## ZEAMMB73_Zm00001d045000, 40S ribosomal protein S17-4 in Zea mays [K7VDJ2]

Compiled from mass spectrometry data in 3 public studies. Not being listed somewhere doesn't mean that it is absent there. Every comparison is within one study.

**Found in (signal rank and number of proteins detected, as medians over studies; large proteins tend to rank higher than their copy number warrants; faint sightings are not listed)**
- root: #550 of 960 (1 study)

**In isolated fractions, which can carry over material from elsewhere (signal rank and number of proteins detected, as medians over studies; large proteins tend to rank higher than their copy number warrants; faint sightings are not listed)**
- root, soluble fraction: #54 of 1100 (1 study)

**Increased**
- callus induced from mature embryo (one month) vs mature embryo, in callus induced in culture from mature zygotic embryos of maize Tuxpeño VS-535 vs mature zygotic embryos of maize Tuxpeño VS-535: quantified only in Callus from mature (n=3)